AKHSDH1 Bifunctional aspartokinase/homoserine dehydrogenase 1, chloroplastic in Arabidopsis thaliana

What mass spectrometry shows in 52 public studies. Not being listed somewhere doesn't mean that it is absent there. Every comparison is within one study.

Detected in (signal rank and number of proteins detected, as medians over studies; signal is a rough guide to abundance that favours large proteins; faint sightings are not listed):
cell suspension culture	#700 of 4800 (1 study)
root	#1200 of 5700 (6 studies, 840 to 2000)
leaf epidermis (Arabidopsis thaliana with Fusarium graminearum)	#990 of 3600 (1 study)
shoot	#1200 of 4400 (5 studies, 760 to 1900)
embryo	#800 of 1900 (1 study)
seedling	#1200 of 4300 (15 studies, middle half 640 to 1500)
leaf	#1000 of 3000 (9 studies, middle half 590 to 1300)
leaf epidermis	#1200 of 3700 (1 study)
whole plant	#1400 of 4600 (5 studies, 480 to 5000)
rosette	#1200 of 3100 (4 studies, 880 to 1500)
mature pollen	#1500 of 3700 (1 study)
seed	#2200 of 7800 (1 study)
cultured cells	#1600 of 3500 (3 studies, 530 to 1700)
seedling (Arabidopsis thaliana with Actinacidiphila bryophytorum)	#1400 of 2400 (1 study)
seedling (Arabidopsis thaliana with Actinacidiphila cocklensis)	#1500 of 2400 (1 study)
dry seed	#1700 of 2800 (1 study)

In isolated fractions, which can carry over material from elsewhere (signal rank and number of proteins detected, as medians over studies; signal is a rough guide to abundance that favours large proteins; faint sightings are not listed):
cotyledon, soluble fraction	#210 of 1800 (1 study)
leaf, chloroplasts	#360 of 1400 (1 study)
cell suspension culture, soluble fraction	#1000 of 6000 (1 study)
seed, polysomes	#1300 of 5300 (1 study)

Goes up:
seedlings of Arabidopsis thaliana Col-0 | clpc1 mutant vs wild type | 1.5-fold (n=3)
whole seedlings of Arabidopsis thaliana Col-0 grown 3 days in the dark | 24 h white light vs 0 h (etiolated) | 1.9-fold (n=3)
whole seedlings of Arabidopsis thaliana Col-0 grown 3 days in the dark | 48 h white light vs 0 h (etiolated) | 1.8-fold (n=3)
whole seedlings of Arabidopsis thaliana Col-0 grown 3 days in the dark | 72 h white light vs 0 h (etiolated) | 2.5-fold (n=3)
whole seedlings of Arabidopsis thaliana Col-0 grown 3 days in the dark | 96 h white light vs 0 h (etiolated) | 2.8-fold (n=3)

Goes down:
leaves of 28-day-old Arabidopsis thaliana plants | pNHP2 line vs wild type | 1.6-fold (n=3)
seeds of Arabidopsis thaliana accession Cvi-0 vs seeds of Arabidopsis thaliana accession Col-0 | Cvi-0 vs Col-0, imbibed seeds, monosomal fraction | 1.9-fold (n=3)
6-day-old Arabidopsis thaliana gun1-102 mutant seedlings | lincomycin vs untreated, in gun1-102 mutant | 1.5-fold (n=3)
Arabidopsis thaliana plants | nitrogen starvation vs control with nitrogen, in atg5 knockout | 2.1-fold (n=4)
Arabidopsis thaliana plants | nitrogen starvation vs control with nitrogen, in atg7 knockout | 2.1-fold (n=4)
Arabidopsis thaliana plants | nitrogen starvation vs control with nitrogen, in atg8 nine-gene mutant | 2-fold (n=4)